LPU83_0937 (Glutathione S-transferase), Rhizobium favelukesii

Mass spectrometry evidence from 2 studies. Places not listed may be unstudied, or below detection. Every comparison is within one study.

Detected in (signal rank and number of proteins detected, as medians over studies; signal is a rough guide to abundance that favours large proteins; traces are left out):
cultured cells [#980 of 3300 (1 study)]

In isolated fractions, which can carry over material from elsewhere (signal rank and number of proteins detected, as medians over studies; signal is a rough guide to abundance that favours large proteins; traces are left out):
cultured cells, cytosol [#290 of 1800 (1 study)]
cultured cells, membranes [#510 of 2800 (1 study)]